acylaminoacyl-peptidase (VIT_05s0020g04590) in Vitis vinifera

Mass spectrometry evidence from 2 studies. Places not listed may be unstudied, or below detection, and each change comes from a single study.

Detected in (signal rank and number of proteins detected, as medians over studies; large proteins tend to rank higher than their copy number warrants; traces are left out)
• leaf (Vitis vinifera with Grapevine red blotch virus): rank 470 of 3000 (1 study)
• leaf: rank 540 of 2900 (1 study)
• young leaf: rank 620 of 2400 (1 study)
• young leaf (Vitis vinifera with Grapevine red blotch virus): rank 620 of 2400 (1 study)
• berry skin: rank 510 of 940 (1 study)
• berry skin (Vitis vinifera with Vitis labrusca): rank 560 of 820 (1 study)
• leaf petiole (Vitis vinifera with Grapevine red blotch virus): rank 2100 of 4000 (1 study)
• leaf petiole: rank 2300 of 3900 (1 study)